## Mus musculus Glycine receptor subunit alpha-2 (Glra2)

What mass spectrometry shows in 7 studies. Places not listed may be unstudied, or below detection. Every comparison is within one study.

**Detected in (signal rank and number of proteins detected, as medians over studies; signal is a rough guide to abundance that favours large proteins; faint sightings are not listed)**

prefrontal cortex	rank 3200 of 5100 (1 study)
retina	rank 4400 of 7500 (2 studies, 3800 to 5100)
striatum	rank 5300 of 7800 (1 study)
primary neurons	rank 5800 of 9200 (1 study)
brain	rank 6900 of 9900 (1 study)

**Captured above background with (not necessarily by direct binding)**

pull-downs with anti-gephyrin or control binders from cortex and hippocampus lysates of adult C57BL/6J mice vs pull-downs with control IgG from cortex and hippocampus lysates of adult C57BL/6J mice; anti-gephyrin antibody 3B11 pull-down vs control IgG pull-down: quantified only in 3B11 antibody (n=3, technical repeats)
pull-downs with anti-gephyrin or control binders from cortex and hippocampus lysates of adult C57BL/6J mice; anti-gephyrin DARPin-hFc 27F3 pull-down vs control DARPin E3_5-hFc pull-down: quantified only in DARPin 27F3 (n=3, technical repeats)
pull-downs with anti-gephyrin or control binders from cortex and hippocampus lysates of adult C57BL/6J mice; anti-gephyrin DARPin-hFc 27G2 pull-down vs control DARPin E3_5-hFc pull-down: quantified only in DARPin 27G2 (n=3, technical repeats)